== sui1 (Protein translation factor sui1), Schizosaccharomyces pombe ==

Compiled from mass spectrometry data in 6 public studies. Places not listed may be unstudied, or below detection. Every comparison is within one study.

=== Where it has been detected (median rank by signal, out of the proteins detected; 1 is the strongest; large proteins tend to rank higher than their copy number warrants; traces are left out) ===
  cultured cells  rank 690 of 1800 (4 studies, 580 to 850)

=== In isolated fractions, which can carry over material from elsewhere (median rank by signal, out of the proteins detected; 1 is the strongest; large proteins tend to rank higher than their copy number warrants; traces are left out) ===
  cultured cells, culture medium  rank 58 of 2800 (1 study)

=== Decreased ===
  phosphate-free medium for 8 h vs before starvation — Schizosaccharomyces pombe whole-cell lysates — 1.3-fold
  phosphate-free medium for 12 h vs before starvation — Schizosaccharomyces pombe whole-cell lysates — 1.5-fold
  phosphate-free medium for 24 h vs before starvation — Schizosaccharomyces pombe whole-cell lysates — 2.2-fold
  phosphate starvation for 12 h vs phosphate-replete medium — culture medium of Schizosaccharomyces pombe cells grown in defined synthetic medium for 12 h — 2.4-fold (n=3)